# NMDA receptor synaptonuclear signaling and neuronal migration factor (NSMF), Homo sapiens [Q6X4W1]

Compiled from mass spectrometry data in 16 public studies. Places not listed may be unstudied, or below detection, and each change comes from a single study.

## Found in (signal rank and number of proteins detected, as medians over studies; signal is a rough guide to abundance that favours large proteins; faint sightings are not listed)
• skull | no. 730 of 3300 (1 study)
• temporal cortex | no. 1500 of 4800 (2 studies, 170 to 2800)
• SW480 cells | no. 2300 of 7700 (4 studies, 1300 to 3500)
• hippocampus | no. 2400 of 5300 (1 study)
• hippocampal graft (Homo sapiens with Mus musculus) | no. 2900 of 7600 (1 study)
• CA1 region of hippocampus | no. 2500 of 5300 (1 study)
• dentate gyrus | no. 3000 of 4900 (1 study)
• prefrontal cortex | no. 4000 of 8500 (1 study)
• HBEC3-KT cells | no. 3000 of 4600 (1 study)
• entorhinal cortex | no. 3100 of 4800 (1 study)
• white matter | no. 4100 of 6900 (1 study)

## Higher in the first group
• day 14 of neuronal differentiation vs undifferentiated iPSCs [human KOLF2.1J iPSCs differentiated into neurons in culture]: quantified only in day 14 (n=5)
• day 3 vs day 0 of neuronal induction, 2D culture [human ReNcell neural stem cells differentiated into neurons]: 2.4-fold (n=2)
• day 8 vs day 0 of neuronal induction, 2D culture [human ReNcell neural stem cells differentiated into neurons]: 3.1-fold (n=2)
• day 18 vs day 0 of neuronal induction, 2D culture [human ReNcell neural stem cells differentiated into neurons]: 2.8-fold (n=2)
• day 3 vs day 0 of neuronal induction, 3D culture [human ReNcell neural stem cells differentiated into neurons]: 2-fold (n=2); this study has 2 more such comparisons

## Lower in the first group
• SW620 vs SW480 cells [human SW620 colorectal adenocarcinoma cells vs human SW480 colorectal adenocarcinoma cells]: 3.3-fold (n=3)

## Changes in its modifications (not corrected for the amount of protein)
• S292 phosphorylation (Q6X4W1): 10% serum (10 min) vs untreated [human DLD-1 cells]: 11-fold lower (n=4)